**PSMB9 (Proteasome subunit beta type-9) in Bos taurus**

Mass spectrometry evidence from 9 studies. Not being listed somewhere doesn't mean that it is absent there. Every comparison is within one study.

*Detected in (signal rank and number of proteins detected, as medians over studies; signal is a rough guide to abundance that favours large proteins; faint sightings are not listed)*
* soft palate epithelial cells (Bos taurus with Foot-and-mouth disease virus) | no. 920 of 2400 (1 study)
* submandibular gland | no. 1100 of 3100 (1 study)
* testis | no. 1300 of 4400 (1 study)
* peripheral blood lymphocytes | no. 1200 of 1900 (1 study)
* granulosa cells | no. 2300 of 4100 (1 study)
* kidney | no. 3600 of 5200 (1 study)

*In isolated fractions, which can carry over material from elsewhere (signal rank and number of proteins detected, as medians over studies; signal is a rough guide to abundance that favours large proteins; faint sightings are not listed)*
* endometrium, decellularized extracellular matrix | no. 500 of 1900 (1 study)
* oviduct, decellularized extracellular matrix | no. 680 of 2500 (1 study)

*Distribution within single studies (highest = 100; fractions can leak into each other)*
* endometrium decellularized extracellular matrix 100, oviduct decellularized extracellular matrix 77, ovarian medulla decellularized extracellular matrix 55, ovarian cortex decellularized extracellular matrix 33

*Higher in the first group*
* corpus luteum of German Fleckvieh dairy cows; estrous cycle day 8-12 vs day 5-7: 1.8x (n=8)

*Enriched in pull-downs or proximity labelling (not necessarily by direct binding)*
* immunoprecipitates from bovine testis; anti-PA200 pull-down vs OX8 control antibody pull-down: 69x (n=4)
* immunoprecipitates from bovine testis; MCP21 (anti-alpha2) pull-down vs OX8 control antibody pull-down: 250x (n=4)
* immunoprecipitates from bovine testis; anti-alpha4s pull-down vs OX8 control antibody pull-down: 10x (n=4)